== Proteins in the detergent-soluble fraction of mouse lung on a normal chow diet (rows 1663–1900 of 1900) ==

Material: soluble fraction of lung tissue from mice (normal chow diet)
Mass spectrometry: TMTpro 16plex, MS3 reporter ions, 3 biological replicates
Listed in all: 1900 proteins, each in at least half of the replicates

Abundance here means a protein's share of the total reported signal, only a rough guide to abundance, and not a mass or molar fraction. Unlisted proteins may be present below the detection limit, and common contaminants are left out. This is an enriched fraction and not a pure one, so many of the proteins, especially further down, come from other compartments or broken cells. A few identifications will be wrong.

gene	name	share (ppm)
Aimp2	Aminoacyl tRNA synthase complex-interacting multifunctional protein 2	17
Acot1	Acyl-coenzyme A thioesterase 1	17
Mmrn2	Multimerin-2	17
Mdp1	Magnesium-dependent phosphatase 1	17
Nfkb1	Nuclear factor NF-kappa-B p105 subunit	17
Ckap5	Cytoskeleton-associated protein 5	17
Psmb10	Proteasome subunit beta type-10	17
Mbl2	Mannose-binding protein C	17
Exoc2	Exocyst complex component 2	17
Syne2	Nesprin-2	16
Stt3a	Dolichyl-diphosphooligosaccharide--protein glycosyltransferase subunit STT3A	16
Hook3	Protein Hook homolog 3	16
Snw1	SNW domain-containing protein 1	16
Usp7	Ubiquitin carboxyl-terminal hydrolase 7	16
Zmpste24	CAAX prenyl protease 1 homolog	16
Spon1	Spondin-1	16
Cdk6/Cdk5/Cdk1/…	Cyclin-dependent kinase 6	16
Fcho2	F-BAR domain only protein 2	16
Q91WE4	UPF0729 protein C18orf32 homolog	16
Inpp1	Inositol polyphosphate 1-phosphatase	16
Atp6v1f	V-type proton ATPase subunit F	16
Hm13	Signal peptide peptidase	16
Serpinf1	Pigment epithelium-derived factor	15
Shmt2	Serine hydroxymethyltransferase, mitochondrial	15
Dhrs7b	Dehydrogenase/reductase SDR family member 7B	15
Enoph1	Enolase-phosphatase E1	15
FAM120A	Constitutive coactivator of PPAR-gamma-like protein 1	15
Hnrnpll	Heterogeneous nuclear ribonucleoprotein L-like	15
Hbq1b	Globin d1	15
Ppm1a	Protein phosphatase 1A	15
Skic8	Superkiller complex protein 8	15
Actr10	Actin-related protein 10	15
Pdxdc1	Pyridoxal-dependent decarboxylase domain-containing protein 1	15
Hprt1	Hypoxanthine-guanine phosphoribosyltransferase	15
Hs1bp3	HCLS1-binding protein 3	15
Uba3	NEDD8-activating enzyme E1 catalytic subunit	15
C4bpa	C4b-binding protein	15
Tfg	TFG protein	15
Wdr37	WD repeat-containing protein 37	15
Eif3f	Eukaryotic translation initiation factor 3 subunit F	15
Mpi	Mannose-6-phosphate isomerase	15
Ttll12	Tubulin--tyrosine ligase-like protein 12	15
Sf3b4	Splicing factor 3B subunit 4	15
Chd4	Chromodomain-helicase-DNA-binding protein 4	14
Emc1	ER membrane protein complex subunit 1	14
Cope	Coatomer subunit epsilon	14
Pir	Pirin	14
Ndufb3	NADH dehydrogenase [ubiquinone] 1 beta subcomplex subunit 3	14
Spag9	C-Jun-amino-terminal kinase-interacting protein 4	14
Pls1	Plastin-1	14
Vcam1	Vascular cell adhesion protein 1	14
Enpp4/Enpp7	Bis(5'-adenosyl)-triphosphatase enpp4	14
Hnmt	Histamine N-methyltransferase	14
Mpc1	Mitochondrial pyruvate carrier 1	14
Pfas	Phosphoribosylformylglycinamidine synthase	14
Xpnpep1	Xaa-Pro aminopeptidase 1	14
Mtch1	Mitochondrial carrier homolog 1	14
Ppp5c	Serine/threonine-protein phosphatase 5	14
Srpra	Signal recognition particle receptor subunit alpha	14
Kctd12	BTB/POZ domain-containing protein KCTD12	14
Abcc3	ATP-binding cassette sub-family C member 3	14
Sf3b3	Splicing factor 3B subunit 3	13
Pawr	PRKC apoptosis WT1 regulator protein	13
Nudt5	ADP-sugar pyrophosphatase	13
Rabgap1	Rab GTPase-activating protein 1	13
Shank3	SH3 and multiple ankyrin repeat domains protein 3	13
Fkbp9	Peptidyl-prolyl cis-trans isomerase FKBP9	13
Tek	Angiopoietin-1 receptor	13
Gys1	Glycogen [starch] synthase, muscle	13
Xpnpep2	Xaa-Pro aminopeptidase 2	13
Thop1	Thimet oligopeptidase	13
Sms	Spermine synthase	13
Irgm1	Immunity-related GTPase family M protein 1	13
Cpt2	Carnitine O-palmitoyltransferase 2, mitochondrial	13
Cyb5b	Cytochrome b5 type B	13
Mcm6	DNA replication licensing factor MCM6	13
Map1s	Microtubule-associated protein 1S	13
Ncstn	Nicastrin	13
Oxsr1	Serine/threonine-protein kinase OSR1	13
Abhd11	sn-1-specific diacylglycerol lipase ABHD11	13
Ufc1	Ubiquitin-fold modifier-conjugating enzyme 1	13
Nup205	Nucleoporin 205	13
Eif2s1	Eukaryotic translation initiation factor 2 subunit 1	13
Dsp	Desmoplakin	12
Mccc2	Methylcrotonoyl-CoA carboxylase beta chain, mitochondrial	12
Arap1	Arf-GAP with Rho-GAP domain, ANK repeat and PH domain-containing protein 1	12
Hyal2	Hyaluronidase-2	12
Cdc5l	Cell division cycle 5-like protein	12
Ndufs7	NADH dehydrogenase [ubiquinone] iron-sulfur protein 7, mitochondrial	12
Atg3	Ubiquitin-like-conjugating enzyme ATG3	12
Ufl1	E3 UFM1-protein ligase 1	12
Pcyox1	Prenylcysteine oxidase 1	12
Scpep1	Retinoid-inducible serine carboxypeptidase	12
Bin2	Bridging integrator 2	12
Fkbp15	FK506-binding protein 15	12
Mybbp1a	Myb-binding protein 1A	12
Mpp7	MAGUK p55 subfamily member 7	12
Hk2	Hexokinase-2	12
Tmem100	Transmembrane protein 100	12
Unc13d	Protein unc-13 homolog D	12
Rras2	Ras-related protein R-Ras2	12
Sel1l	Protein sel-1 homolog 1	12
Atg7	Ubiquitin-like modifier-activating enzyme ATG7	11
Rab21	Ras-related protein Rab-21	11
Lipa	Lysosomal acid lipase/cholesteryl ester hydrolase	11
Cyb5r1	NADH-cytochrome b5 reductase 1	11
Nup155	Nuclear pore complex protein Nup155	11
Itgb5	Integrin beta-5	11
Jagn1	Protein jagunal homolog 1	11
Atp6v1c1	V-type proton ATPase subunit C 1	11
Top1	DNA topoisomerase 1	11
Spata18	Mitochondria-eating protein	11
Mrc2	C-type mannose receptor 2	11
Stim1/Stim2	Stromal interaction molecule 1	11
Cetn3	Centrin-3	11
Slmap	Sarcolemmal membrane-associated protein	11
Lrrc1	Leucine-rich repeat-containing protein 1	11
Gaa	Lysosomal alpha-glucosidase	11
Cul2	Cullin-2	11
Ndufa9	NADH dehydrogenase [ubiquinone] 1 alpha subcomplex subunit 9, mitochondrial	11
Sptlc2	Serine palmitoyltransferase 2	11
Oplah	5-oxoprolinase	11
Ap3d1	AP-3 complex subunit delta-1	11
Dock1	Dedicator of cytokinesis protein 1	11
Relch	RAB11-binding protein RELCH	11
Abi3bp	ABI family member 3 binding protein	11
Vps37b	Vacuolar protein sorting-associated protein 37B	11
Cdkn2c	Cyclin-dependent kinase 4 inhibitor C	10
Nfib/Nfic/Nfix/…	Nuclear factor 1 B-type	10
Inpp5d	Phosphatidylinositol 3,4,5-trisphosphate 5-phosphatase 1	10
Mettl26	Methyltransferase-like 26	10
Txnrd2	Thioredoxin reductase 2, mitochondrial	10
Erc1	ELKS/Rab6-interacting/CAST family member 1	10
Copg2	Coatomer subunit gamma-2	10
Gmps	GMP synthase [glutamine-hydrolyzing]	10
Atg16l1	Autophagy-related protein 16-1	10
Snx27	Sorting nexin-27	10
Nr3c1	Glucocorticoid receptor	10
Map2k4	Dual specificity mitogen-activated protein kinase kinase 4	10
Sec24c	SEC24 homolog C, COPII coat complex component	10
Lemd2	LEM domain-containing protein 2	10
Nedd4l	E3 ubiquitin-protein ligase NEDD4-like	9.9
Bpifb1	BPI fold-containing family B member 1	9.9
Arhgap45	Rho GTPase-activating protein 45	9.8
Atad1	Outer mitochondrial transmembrane helix translocase	9.8
Ppfibp1	Liprin-beta-1	9.7
Clasp1	CLIP-associating protein 1	9.7
Psme3	Proteasome activator complex subunit 3	9.6
Chmp1a	Charged multivesicular body protein 1a	9.5
Homer3	Homer protein homolog 3	9.5
Fam114a1	Protein Noxp20	9.3
Yap1	Transcriptional coactivator YAP1	9
Prpsap2	Phosphoribosyl pyrophosphate synthase-associated protein 2	8.9
Cobll1	Cordon-bleu protein-like 1	8.9
Psmd9	26S proteasome non-ATPase regulatory subunit 9	8.7
Atp13a1	Endoplasmic reticulum transmembrane helix translocase	8.7
U2surp	U2 snRNP-associated SURP motif-containing protein	8.6
Setd3	Actin-histidine N-methyltransferase	8.6
Commd9	COMM domain-containing protein 9	8.6
Ugdh	UDP-glucose 6-dehydrogenase	8.5
Lrba/Nbea	Lipopolysaccharide-responsive and beige-like anchor protein	8.5
Slc25a13	Electrogenic aspartate/glutamate antiporter SLC25A13, mitochondrial	8.4
Pdlim7	PDZ and LIM domain protein 7	8.3
Cmbl	Carboxymethylenebutenolidase homolog	8.3
Pald1	Paladin	8.3
Mta2/Mta3/Mta1	Metastasis-associated protein MTA2	8.2
Ssbp1	Single-stranded DNA-binding protein, mitochondrial	8.2
Ecpas	Proteasome adapter and scaffold protein ECM29	8.2
Ctnnbl1	Beta-catenin-like protein 1	8.2
Galm	Galactose mutarotase	8.1
Prkg1/Prkg2	cGMP-dependent protein kinase 1	8
Fis1	Mitochondrial fission 1 protein	8
Tbc1d10a	TBC1 domain family member 10A	7.9
Eppk1	Epiplakin	7.8
Ergic1	Endoplasmic reticulum-Golgi intermediate compartment protein 1	7.8
Sbf1	Myotubularin-related protein 5	7.8
Kif3b/Kif3a	Kinesin-like protein KIF3B	7.5
Clec10a	C-type lectin domain family 10 member A	7.5
Il6st	Interleukin-6 receptor subunit beta	7.2
Cdc42bpg	Serine/threonine-protein kinase MRCK gamma	7.1
Ppic	Peptidyl-prolyl cis-trans isomerase C	6.9
Afg3l2/Afg3l1/Ank2	Mitochondrial inner membrane m-AAA protease component AFG3L2	6.9
Raph1	Ras association (RalGDS/AF-6) and pleckstrin homology domains 1	6.9
Tbcd	Tubulin-specific chaperone D	6.7
Stat5b/Stat5a	Signal transducer and activator of transcription 5B	6.6
C8b	Complement component C8 beta chain	6.5
Lgmn	Legumain	6.5
Man2a1	Alpha-mannosidase 2	6.5
Cdc42bpb	Serine/threonine-protein kinase MRCK beta	6.4
Ncln	BOS complex subunit NCLN	6.3
Ndufb6	NADH dehydrogenase [ubiquinone] 1 beta subcomplex subunit 6	6.2
Efemp1	EGF-containing fibulin-like extracellular matrix protein 1	6.2
Abce1	ATP-binding cassette sub-family E member 1	6.1
Gcn1	Stalled ribosome sensor GCN1	5.6
Myoz2	Myozenin-2	5.6
Pafah1b2	Platelet-activating factor acetylhydrolase IB subunit alpha2	5.6
Bcl2l13	Bcl-2-like protein 13	5.6
Tbc1d9b	TBC1 domain family member 9B	5.6
Gns	N-acetylglucosamine-6-sulfatase	5.5
Ndufs8	NADH dehydrogenase [ubiquinone] iron-sulfur protein 8, mitochondrial	5.5
Uba6	Ubiquitin-like modifier-activating enzyme 6	5.4
Dysf	Dysferlin	5.3
Myg1	MYG1 exonuclease	5.2
Tcof1	Treacle protein	5.1
Ddrgk1	DDRGK domain-containing protein 1	5.1
Mlst8	Target of rapamycin complex subunit LST8	5.1
Rimoc1	RAB7A-interacting MON1-CCZ1 complex subunit 1	5.1
Ilvbl	2-hydroxyacyl-CoA lyase 2	5.1
Pak4	Serine/threonine-protein kinase PAK 4	4.9
Rad23a	UV excision repair protein RAD23 homolog A	4.9
Wdfy4	WD repeat- and FYVE domain-containing protein 4	4.8
Col15a1	Collagen alpha-1(XV) chain	4.7
Adgrl2	Adhesion G protein-coupled receptor L2	4.4
Eps8l1	Epidermal growth factor receptor kinase substrate 8-like protein 1	4.4
Gpld1	Phosphatidylinositol-glycan-specific phospholipase D	4.3
Pnn	Pinin	4.3
Hs2st1	Heparan sulfate 2-O-sulfotransferase 1	4.2
Itch	E3 ubiquitin-protein ligase Itchy	4.1
Lgals9	Galectin-9	4.1
Mlf1	Myeloid leukemia factor 1	4
Abcb1a/Abcb1b	ATP-dependent translocase ABCB1	3.9
Sccpdh	Saccharopine dehydrogenase-like oxidoreductase	3.9
Atl2	Atlastin-2	3.9
Itm2b	Integral membrane protein 2B	3.9
Ccar2	Cell cycle and apoptosis regulator protein 2	3.9
Lgals3bp	Galectin-3-binding protein	3.8
Stx6	Syntaxin-6	3.8
Hsdl2	Hydroxysteroid dehydrogenase-like protein 2	3.5
Nup133	Nuclear pore complex protein Nup133	3.3
Mtor	Serine/threonine-protein kinase mTOR	3.3
Slc8a1	Sodium/calcium exchanger 1	3.1
Sf3a2	Splicing factor 3A subunit 2	2.9
Itpr3	Inositol 1,4,5-trisphosphate-gated calcium channel ITPR3	2.9
Washc5	WASH complex subunit 5	2.4
Son	Protein SON	2.3
Mob4	MOB-like protein phocein	1.9
Acap2	Arf-GAP with coiled-coil, ANK repeat and PH domain-containing protein 2	1.8
Gtf2i	General transcription factor II-I	0.6